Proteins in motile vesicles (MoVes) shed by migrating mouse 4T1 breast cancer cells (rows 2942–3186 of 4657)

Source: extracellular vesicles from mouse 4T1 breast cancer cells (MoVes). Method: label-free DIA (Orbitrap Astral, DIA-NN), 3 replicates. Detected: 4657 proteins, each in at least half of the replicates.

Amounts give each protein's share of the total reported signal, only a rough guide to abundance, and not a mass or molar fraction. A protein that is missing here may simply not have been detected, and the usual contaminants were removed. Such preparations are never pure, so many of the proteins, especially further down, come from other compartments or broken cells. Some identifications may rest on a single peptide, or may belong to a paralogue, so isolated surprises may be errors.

| gene name | protein name | share (ppm) | annotated in |
| --- | --- | --- | --- |
| Aldh1b1 | Aldehyde dehydrogenase X, mitochondrial | 13 | mitochondrion |
| Vps36 | Vacuolar protein-sorting-associated protein 36 | 13 | cytoplasm and endosome |
| Pcna | Proliferating cell nuclear antigen | 13 | nucleus |
| Pawr | PRKC apoptosis WT1 regulator protein | 13 | cytoplasm and nucleus |
| Oxsm | 3-oxoacyl-[acyl-carrier-protein] synthase, mitochondrial | 13 | mitochondrion |
| Daam1 | Disheveled-associated activator of morphogenesis 1 | 13 | cytoplasm and cytoskeleton |
| Ppp6r3 | Serine/threonine-protein phosphatase 6 regulatory subunit 3 | 13 | cytoplasm and nucleus |
| Atp8a1 | Phospholipid-transporting ATPase IA | 13 | cytoplasmic vesicle and secretory vesicle |
| Dctn1 | Dynactin subunit 1 | 13 | cytoplasm and cytoskeleton |
| Rpl21 | Large ribosomal subunit protein eL21 | 13 | cytoplasm and cytosol |
| Vps29 | Vacuolar protein sorting-associated protein 29 | 13 | cytoplasm and membrane |
| Dctn2 | Dynactin subunit 2 | 13 | cytoplasm and cytoskeleton |
| Cops5 | COP9 signalosome complex subunit 5 | 13 | cytoplasm and cytosol |
| Nudcd1 | NudC domain-containing protein 1 | 13 | cytoplasm and nucleus |
| Dmac2l | ATP synthase subunit s, mitochondrial | 13 | mitochondrion |
| Retreg1 | Reticulophagy regulator 1 | 13 | Golgi and endoplasmic reticulum |
| Edem2 | ER degradation-enhancing alpha-mannosidase-like protein 2 | 13 | endoplasmic reticulum |
| Chmp2b | Charged multivesicular body protein 2b | 13 | cytoplasm and cytosol |
| Ptbp1 | Polypyrimidine tract-binding protein 1 | 13 | nucleus |
| Arhgap32 | Rho GTPase-activating protein 32 | 13 | postsynaptic density and cell projection |
| Grk2 | Beta-adrenergic receptor kinase 1 | 13 | cytoplasm and cell membrane |
| Rab13 | Ras-related protein Rab-13 | 13 | cell membrane and cytoplasmic vesicle membrane |
| Tmem50a | Transmembrane protein 50A | 13 | membrane |
| Bax | Apoptosis regulator BAX | 13 | mitochondrion and cytoplasm |
| Araf | Serine/threonine-protein kinase A-Raf | 13 |  |
| Setd7 | Histone-lysine N-methyltransferase SETD7 | 13 | nucleus and chromosome |
| Pdcl3 | Phosducin-like protein 3 | 13 | cytoplasm and perinuclear region |
| Sphk1 | Sphingosine kinase 1 | 13 | cytoplasm and endosome membrane |
| Eppk1 | Epiplakin | 13 | cytoplasm and cytoskeleton |
| Casd1 | N-acetylneuraminate (7)9-O-acetyltransferase | 13 | Golgi |
| Cbl | E3 ubiquitin-protein ligase CBL | 13 | cytoplasm and cell membrane |
| Nfkb1 | Nuclear factor NF-kappa-B p105 subunit | 13 | cytoplasm and nucleus |
| Ppl | Periplakin | 13 | cell junction and desmosome |
| Atp1a4 | Sodium/potassium-transporting ATPase subunit alpha-4 | 13 | cell membrane |
| Ankrd28 | Serine/threonine-protein phosphatase 6 regulatory ankyrin repeat subunit A | 13 | nucleus and nucleoplasm |
| Rnf11 | RING finger protein 11 | 13 | early endosome and recycling endosome |
| Kcnn4 | Intermediate conductance calcium-activated potassium channel protein 4 | 13 | cell membrane and cell projection |
| Oma1 | Metalloendopeptidase OMA1, mitochondrial | 13 | mitochondrion |
| Ivns1abp | Influenza virus NS1A-binding protein homolog | 13 | cytoplasm and cytoskeleton |
| Flrt3 | Leucine-rich repeat transmembrane protein FLRT3 | 13 | cell membrane and presynaptic cell membrane |
| Ddx17 | Probable ATP-dependent RNA helicase DDX17 | 13 | nucleus and nucleolus |
| Csnk1d | Casein kinase I isoform delta | 13 | cytoplasm and nucleus |
| Faf1 | FAS-associated factor 1 | 13 | nucleus |
| Gtpbp8 | GTP-binding protein 8 | 13 |  |
| Dcps | m7GpppX diphosphatase | 13 | cytoplasm and nucleus |
| Pi4k2a | Phosphatidylinositol 4-kinase type 2-alpha | 13 | Golgi and membrane raft |
| Enpp1 | Ectonucleotide pyrophosphatase/phosphodiesterase family member 1 | 13 | cell membrane and basolateral cell membrane |
| Plekhg3 | Pleckstrin homology domain-containing family G member 3 | 13 | cytoplasm and cytoskeleton |
| Eif2b5 | Translation initiation factor eIF2B subunit epsilon | 13 | cytoplasm and cytosol |
| Rplp1 | Large ribosomal subunit protein P1 | 13 |  |
| Mmp13 | Collagenase 3 | 13 | secreted and extracellular space |
| Rbm39 | RNA-binding protein 39 | 13 | nucleus |
| Sh3pxd2b | SH3 and PX domain-containing protein 2B | 13 | cytoplasm and cell projection |
| Shmt1 | Serine hydroxymethyltransferase, cytosolic | 13 | cytoplasm |
| Pgap2 | Acyltransferase PGAP2 | 13 | Golgi |
| Ppp1cc | Serine/threonine-protein phosphatase PP1-gamma catalytic subunit | 13 | cytoplasm and nucleus |
| Hbegf | Proheparin-binding EGF-like growth factor | 13 | secreted and extracellular space |
| Txnrd3 | Thioredoxin reductase 3 | 13 | cytoplasm and nucleus |
| Ppp2r5e | Serine/threonine-protein phosphatase 2A 56 kDa regulatory subunit epsilon isoform | 13 | cytoplasm |
| Col5a1 | Collagen alpha-1(V) chain | 13 | secreted and extracellular space |
| Psmd9 | 26S proteasome non-ATPase regulatory subunit 9 | 13 |  |
| Hsd11b1 | 11-beta-hydroxysteroid dehydrogenase 1 | 13 | endoplasmic reticulum |
| Irgq | Immunity-related GTPase family Q protein | 13 | lysosome and cytoplasmic vesicle |
| Aldoc | Fructose-bisphosphate aldolase C | 13 |  |
| Adcy6 | Adenylate cyclase type 6 | 13 | cell membrane and cell projection |
| Psmb8 | Proteasome subunit beta type-8 | 13 | cytoplasm and nucleus |
| Mfap3 | Microfibril-associated glycoprotein 3 | 13 | cell membrane |
| Drg2 | Developmentally-regulated GTP-binding protein 2 | 13 | nucleus and cytoplasm |
| Prnd | Prion-like protein doppel | 13 | cell membrane |
| Qtrt2 | Queuine tRNA-ribosyltransferase accessory subunit 2 | 13 | cytoplasm and mitochondrion |
| Lima1 | LIM domain and actin-binding protein 1 | 13 | cytoplasm and cell junction |
| Col1a1 | Collagen alpha-1(I) chain | 13 | secreted and extracellular space |
| Dagla | Diacylglycerol lipase-alpha | 13 | cell membrane and cell projection |
| Plcg1 | 1-phosphatidylinositol 4,5-bisphosphate phosphodiesterase gamma-1 | 13 | cell projection and lamellipodium |
| Snx27 | Sorting nexin-27 | 13 | early endosome membrane and cytoplasm |
| Mindy3 | Ubiquitin carboxyl-terminal hydrolase MINDY-3 | 13 | nucleus |
| Dock7 | Dedicator of cytokinesis protein 7 | 13 | cell projection and axon |
| Ssh3 | Protein phosphatase Slingshot homolog 3 | 13 | cytoplasm and cytoskeleton |
| Spag9 | C-Jun-amino-terminal kinase-interacting protein 4 | 13 | cytoplasm and perinuclear region |
| Kdelr1 | ER lumen protein-retaining receptor 1 | 13 | Golgi and cytoplasmic vesicle |
| Cdc123 | Translation initiation factor eIF2 assembly protein | 13 | cytoplasm |
| Nsf | Vesicle-fusing ATPase | 13 | cytoplasm |
| Arf5 | ADP-ribosylation factor 5 | 13 | Golgi and cytoplasm |
| Camk1 | Calcium/calmodulin-dependent protein kinase type 1 | 13 | cytoplasm and nucleus |
| Uba3 | NEDD8-activating enzyme E1 catalytic subunit | 13 |  |
| Mrpl57 | Large ribosomal subunit protein mL63 | 13 | mitochondrion |
| Alkbh7 | Alpha-ketoglutarate-dependent dioxygenase alkB homolog 7, mitochondrial | 13 | mitochondrion |
| Prkag1 | 5'-AMP-activated protein kinase subunit gamma-1 | 13 |  |
| Tiprl | TIP41-like protein | 13 | cytoplasm |
| Coq3 | Ubiquinone biosynthesis O-methyltransferase, mitochondrial | 13 | mitochondrion |
| Slc25a42 | Mitochondrial coenzyme A transporter SLC25A42 | 13 | mitochondrion |
| Arhgap35 | Rho GTPase-activating protein 35 | 13 | cytoplasm and cytoskeleton |
| Esyt1 | Extended synaptotagmin-1 | 13 | endoplasmic reticulum and cell membrane |
| Cryzl1 | Quinone oxidoreductase-like protein 1 | 13 | early endosome |
| Elmo3 | Engulfment and cell motility protein 3 | 13 | cytoplasm |
| Lad1 | Ladinin-1 | 13 | secreted and extracellular space |
| Manea | Glycoprotein endo-alpha-1,2-mannosidase | 13 | Golgi |
| Acsf2 | Medium-chain acyl-CoA ligase ACSF2, mitochondrial | 13 | mitochondrion |
| Pex5 | Peroxisomal targeting signal 1 receptor | 13 | cytoplasm and cytosol |
| Necap1 | Adaptin ear-binding coat-associated protein 1 | 13 | cytoplasmic vesicle and clathrin-coated vesicle membrane |
| Ddx28 | Probable ATP-dependent RNA helicase DDX28 | 13 | nucleus and mitochondrion |
| Eif4a2 | Eukaryotic initiation factor 4A-II | 13 |  |
| Chm | Rab proteins geranylgeranyltransferase component A 1 | 13 | cytoplasm and cytosol |
| Blvra | Biliverdin reductase A | 12 | cytoplasm and cytosol |
| Psmd4 | 26S proteasome non-ATPase regulatory subunit 4 | 12 |  |
| Srsf7 | Serine/arginine-rich splicing factor 7 | 12 | nucleus and cytoplasm |
| Mon1a | Vacuolar fusion protein MON1 homolog A | 12 |  |
| Tmem67 | Meckelin | 12 | cell membrane and endoplasmic reticulum |
| Nudt2 | Bis(5'-nucleosyl)-tetraphosphatase [asymmetrical] | 12 |  |
| Fktn | Ribitol-5-phosphate transferase FKTN | 12 | Golgi and cytoplasm |
| Uqcr11 | Cytochrome b-c1 complex subunit 10 | 12 | mitochondrion |
| Lmnb2 | Lamin-B2 | 12 | nucleus |
| Snf8 | Vacuolar-sorting protein SNF8 | 12 | cytoplasm and endosome membrane |
| Arhgap42 | Rho GTPase-activating protein 42 | 12 |  |
| Ash2l | Set1/Ash2 histone methyltransferase complex subunit ASH2 | 12 | nucleus |
| Fdft1 | Squalene synthase | 12 | endoplasmic reticulum |
| Ralgapb | Ral GTPase-activating protein subunit beta | 12 |  |
| Pak4 | Serine/threonine-protein kinase PAK 4 | 12 | cytoplasm |
| Klhl20 | Kelch-like protein 20 | 12 | cytoplasm and perinuclear region |
| Snd1 | Staphylococcal nuclease domain-containing protein 1 | 12 | cytoplasm and nucleus |
| S1pr2 | Sphingosine 1-phosphate receptor 2 | 12 | cell membrane |
| Clasp1 | CLIP-associating protein 1 | 12 | cytoplasm and cytoskeleton |
| Nt5c | 5'(3')-deoxyribonucleotidase, cytosolic type | 12 | cytoplasm |
| Kif4 | Chromosome-associated kinesin KIF4 | 12 | nucleus and chromosome |
| Cfap20 | Cilia- and flagella-associated protein 20 | 12 | nucleus and cytoplasm |
| Mndal | Myeloid cell nuclear differentiation antigen-like protein | 12 | nucleus |
| Ranbp3 | Ran-binding protein 3 | 12 | cytoplasm and nucleus |
| Anp32b | Acidic leucine-rich nuclear phosphoprotein 32 family member B | 12 | nucleus |
| Cdk17 | Cyclin-dependent kinase 17 | 12 |  |
| Hnrnph1 | Heterogeneous nuclear ribonucleoprotein H | 12 | nucleus and nucleoplasm |
| Psmc2 | 26S proteasome regulatory subunit 7 | 12 | cytoplasm |
| Nid1 | Nidogen-1 | 12 | secreted and extracellular space |
| Scamp4 | Secretory carrier-associated membrane protein 4 | 12 | membrane |
| Map2 | Microtubule-associated protein 2 | 12 | cytoplasm and cytoskeleton |
| Zzef1 | Zinc finger ZZ-type and EF-hand domain-containing protein 1 | 12 |  |
| Slc44a3 | Choline transporter-like protein 3 | 12 | membrane |
| Cnnm3 | Metal transporter CNNM3 | 12 | cell membrane |
| Flad1 | FAD synthase | 12 | cytoplasm |
| Nqo2 | Ribosyldihydronicotinamide dehydrogenase [quinone] | 12 | cytoplasm |
| Ccar2 | Cell cycle and apoptosis regulator protein 2 | 12 | nucleus and cytoplasm |
| Pigo | GPI ethanolamine phosphate transferase 3, catalytic subunit | 12 | endoplasmic reticulum |
| Usp8 | Ubiquitin carboxyl-terminal hydrolase 8 | 12 | cytoplasm and nucleus |
| Cops3 | COP9 signalosome complex subunit 3 | 12 | cytoplasm and nucleus |
| Prpf3 | U4/U6 small nuclear ribonucleoprotein Prp3 | 12 | nucleus |
| Cpped1 | Serine/threonine-protein phosphatase CPPED1 | 12 | cytoplasm |
| Pald1 | Paladin | 12 | cytoplasm and cytosol |
| Vps16 | Vacuolar protein sorting-associated protein 16 homolog | 12 | late endosome membrane and lysosome |
| Mettl9 | Protein-L-histidine N-pros-methyltransferase | 12 | endoplasmic reticulum and mitochondrion |
| Ppme1 | Protein phosphatase methylesterase 1 | 12 |  |
| Dnajc16 | DnaJ homolog subfamily C member 16 | 12 | endoplasmic reticulum |
| Fbxl15 | F-box/LRR-repeat protein 15 | 12 | cytoplasm |
| Nudt16l1 | Tudor-interacting repair regulator protein | 12 | nucleus |
| Gga3 | ADP-ribosylation factor-binding protein GGA3 | 12 | Golgi and endosome membrane |
| Gstm2 | Glutathione S-transferase Mu 2 | 12 | cytoplasm |
| Adk | Adenosine kinase | 12 | nucleus and cytoplasm |
| Cab39l | Calcium-binding protein 39-like | 12 |  |
| Tmem219 | Insulin-like growth factor-binding protein 3 receptor | 12 | cell membrane |
| Cntfr | Ciliary neurotrophic factor receptor subunit alpha | 12 | cell membrane |
| Pfdn6 | Prefoldin subunit 6 | 12 |  |
| Hdgf | Hepatoma-derived growth factor | 12 | nucleus and cytoplasm |
| Ndrg1 | Protein NDRG1 | 12 | cytoplasm and cytosol |
| Wdr45 | WD repeat domain phosphoinositide-interacting protein 4 | 12 | preautophagosomal structure and cytoplasm |
| Wdr4 | tRNA (guanine-N(7)-)-methyltransferase non-catalytic subunit WDR4 | 12 | nucleus and chromosome |
| Wdr20 | WD repeat-containing protein 20 | 12 | cytoplasm and nucleus |
| Bmpr1a | Bone morphogenetic protein receptor type-1A | 12 | cell membrane and cell surface |
| Cnot1 | CCR4-NOT transcription complex subunit 1 | 12 | cytoplasm and p-body |
| Map1b | Microtubule-associated protein 1B | 12 | cytoplasm and cytoskeleton |
| Tmem161a | Transmembrane protein 161A | 12 | membrane |
| Eif4g2 | Eukaryotic translation initiation factor 4 gamma 2 | 12 |  |
| Atp6v1h | V-type proton ATPase subunit H | 12 | cytoplasmic vesicle and clathrin-coated vesicle membrane |
| Pip4k2c | Phosphatidylinositol 5-phosphate 4-kinase type-2 gamma | 12 | endoplasmic reticulum and cytoplasm |
| Pelp1 | Proline-, glutamic acid- and leucine-rich protein 1 | 12 | nucleus and nucleolus |
| Nup153 | Nuclear pore complex protein Nup153 | 12 | nucleus and nuclear pore complex |
| Serpinf1 | Pigment epithelium-derived factor | 12 | secreted and melanosome |
| Zbtb8os | Protein archease | 12 |  |
| Trim47 | E3 ubiquitin-protein ligase TRIM47 | 12 | cytoplasm and nucleus |
| Hint2 | Adenosine 5'-monophosphoramidase HINT2 | 12 | mitochondrion |
| Agfg1 | Arf-GAP domain and FG repeat-containing protein 1 | 12 | nucleus and cytoplasmic vesicle |
| Vamp5 | Vesicle-associated membrane protein 5 | 12 | cell membrane and endomembrane system |
| Arhgap26 | Rho GTPase-activating protein 26 | 12 | cell junction and focal adhesion |
| Cgnl1 | Cingulin-like protein 1 | 12 | cell junction and tight junction |
| Mindy1 | Ubiquitin carboxyl-terminal hydrolase MINDY-1 | 12 |  |
| Dennd4c | DENN domain-containing protein 4C | 12 | cytoplasmic vesicle membrane and cell membrane |
| Tanc2 | Protein TANC2 | 12 | cell projection and dendritic spine |
| Nudt21 | Cleavage and polyadenylation specificity factor subunit 5 | 12 | nucleus and cytoplasm |
| Acsl5 | Long-chain-fatty-acid--CoA ligase 5 | 12 | mitochondrion and endoplasmic reticulum |
| Bcar1 | Breast cancer anti-estrogen resistance protein 1 | 12 | cell junction and focal adhesion |
| Fahd1 | Oxaloacetate tautomerase FAHD1, mitochondrial | 11 | mitochondrion and cytoplasm |
| Zdhhc6 | Palmitoyltransferase ZDHHC6 | 11 | endoplasmic reticulum |
| Chst12 | Carbohydrate sulfotransferase 12 | 11 | Golgi |
| Sf3b2 | Splicing factor 3B subunit 2 | 11 | nucleus |
| Ears2 | Nondiscriminating glutamyl-tRNA synthetase EARS2, mitochondrial | 11 | mitochondrion |
| Gltp | Glycolipid transfer protein | 11 | cytoplasm |
| Ubr4 | E3 ubiquitin-protein ligase UBR4 | 11 | cytoplasm and cytoskeleton |
| Slc25a36 | Solute carrier family 25 member 36 | 11 | mitochondrion |
| Tmem184b | Transmembrane protein 184B | 11 | membrane |
| Macroh2a1 | Core histone macro-H2A.1 | 11 | nucleus and chromosome |
| Itsn2 | Intersectin-2 | 11 | cytoplasm |
| Eif5b | Eukaryotic translation initiation factor 5B | 11 | cytoplasm |
| Rps27 | Small ribosomal subunit protein eS27 | 11 | cytoplasm and nucleus |
| Trio | Triple functional domain protein | 11 | cytoplasm and cell projection |
| Micall2 | MICAL-like protein 2 | 11 | cell membrane and cell junction |
| Pkp1 | Plakophilin-1 | 11 | nucleus and cytoplasm |
| Shoc2 | Leucine-rich repeat protein SHOC-2 | 11 | cytoplasm and nucleus |
| Chdh | Choline dehydrogenase, mitochondrial | 11 | mitochondrion |
| Atp7a | Copper-transporting ATPase 1 | 11 | Golgi and cell membrane |
| Abhd1 | Protein ABHD1 | 11 | membrane |
| Ptpre | Receptor-type tyrosine-protein phosphatase epsilon | 11 | cell membrane and cytoplasm |
| Pkn1 | Serine/threonine-protein kinase N1 | 11 | cytoplasm and nucleus |
| Aasdhppt | L-aminoadipate-semialdehyde dehydrogenase-phosphopantetheinyl transferase | 11 | cytoplasm and cytosol |
| Ano9 | Anoctamin-9 | 11 | cell membrane and endoplasmic reticulum |
| Fkbp7 | Peptidyl-prolyl cis-trans isomerase FKBP7 | 11 | endoplasmic reticulum |
| Pdcd5 | Programmed cell death protein 5 | 11 |  |
| Gpam | Glycerol-3-phosphate acyltransferase 1, mitochondrial | 11 | mitochondrion |
| Snx1 | Sorting nexin-1 | 11 | endosome membrane and Golgi |
| Apex1 | DNA repair nuclease/redox regulator APEX1 | 11 | nucleus and nucleolus |
| Grwd1 | Glutamate-rich WD repeat-containing protein 1 | 11 | nucleus and nucleolus |
| Mterf4 | Transcription termination factor 4, mitochondrial | 11 | mitochondrion |
| Pdzd8 | PDZ domain-containing protein 8 | 11 | endoplasmic reticulum |
| Uchl3 | Ubiquitin carboxyl-terminal hydrolase isozyme L3 | 11 | cytoplasm |
| Mmp15 | Matrix metalloproteinase-15 | 11 | membrane |
| Pdss2 | All trans-polyprenyl-diphosphate synthase PDSS2 | 11 | mitochondrion |
| Hnrnpu | Heterogeneous nuclear ribonucleoprotein U | 11 | nucleus and chromosome |
| Stat6 | Signal transducer and transcription activator 6 | 11 | cytoplasm and nucleus |
| Slc26a11 | Sodium-independent sulfate anion transporter | 11 | cell membrane and lysosome |
| Ptpn21 | Tyrosine-protein phosphatase non-receptor type 21 | 11 | cytoplasm and cytoskeleton |
| RTRAF | RNA transcription, translation and transport factor protein | 11 | nucleus and cytoplasm |
| Ampd2 | AMP deaminase 2 | 11 |  |
| Vps37b | Vacuolar protein sorting-associated protein 37B | 11 | late endosome membrane |
| Comt | Catechol O-methyltransferase | 11 | cytoplasm and cell membrane |
| Pex11b | Peroxisomal membrane protein 11B | 11 | peroxisome |
| Ppox | Protoporphyrinogen oxidase | 11 | mitochondrion |
| Abca7 | ATP-binding cassette sub-family A member 7 | 11 | cell membrane and Golgi |
| Isoc1 | Isochorismatase domain-containing protein 1 | 11 |  |
| Nf2 | Merlin | 11 | cell membrane and cell projection |
| Kif20a | Kinesin-like protein KIF20A | 11 | Golgi and cytoplasm |
| Stk38 | Serine/threonine-protein kinase 38 | 11 | nucleus and cytoplasm |
| Clpb | Mitochondrial disaggregase | 11 | mitochondrion |
| Chsy1 | Chondroitin sulfate synthase 1 | 11 | Golgi and secreted |
| Rhbdl2 | Rhomboid-related protein 2 | 11 | cell membrane |
| Cope | Coatomer subunit epsilon | 11 | cytoplasm and Golgi |
| Oas1a | 2'-5'-oligoadenylate synthase 1A | 11 | cytoplasm and mitochondrion |
| Plrg1 | Pleiotropic regulator 1 | 11 | nucleus |
| Rrm1 | Ribonucleoside-diphosphate reductase large subunit | 11 | cytoplasm |
| Adissp | Adipose-secreted signaling protein | 11 | secreted |